== Cricetulus griseus I79_022400 (Nucleolin) [G3IF80] ==

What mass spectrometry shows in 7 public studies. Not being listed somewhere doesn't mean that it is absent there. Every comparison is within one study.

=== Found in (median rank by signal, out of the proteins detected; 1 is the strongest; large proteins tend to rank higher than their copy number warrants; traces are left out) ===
  CHO-K1GS cells	rank 5 of 4700 (1 study)
  CHO-K1 cells	rank 33 of 3000 (5 studies, 20 to 560)

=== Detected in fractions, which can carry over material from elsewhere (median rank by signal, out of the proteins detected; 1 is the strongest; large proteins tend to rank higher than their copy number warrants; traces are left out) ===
  CHO cells, subcellular fractions pooled	rank 30 of 4600 (1 study)
  CHO-K1 cells, culture medium	rank 12 of 100 (1 study)
  CHO cells, culture medium	rank 71 of 1400 (1 study)
  CHO-K1 cells, extracellular vesicles	rank 61 of 280 (1 study)

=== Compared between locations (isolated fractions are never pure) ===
  Cricetulus griseus CHO-K1 cells; small extracellular vesicles vs microvesicles, logarithmic phase: 4x higher (n=2)
  Cricetulus griseus CHO-K1 cells; small extracellular vesicles vs soluble host cell protein, logarithmic phase: 3.4x lower (n=2)
  Cricetulus griseus CHO-K1 cells; small extracellular vesicles vs soluble host cell protein, late death phase: 7.2x lower (n=2)